== Mus musculus Desmoglein-4 (Dsg4) ==

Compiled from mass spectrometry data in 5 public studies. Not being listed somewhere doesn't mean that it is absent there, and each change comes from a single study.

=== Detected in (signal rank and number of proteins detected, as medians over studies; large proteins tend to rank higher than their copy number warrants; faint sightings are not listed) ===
  muscle | rank 640 of 3500 (1 study)
  skin | rank 1700 of 5400 (2 studies, 1200 to 2200)
  striatum | rank 3100 of 4700 (1 study)
  embryonic stem cells | rank 5000 of 7200 (1 study)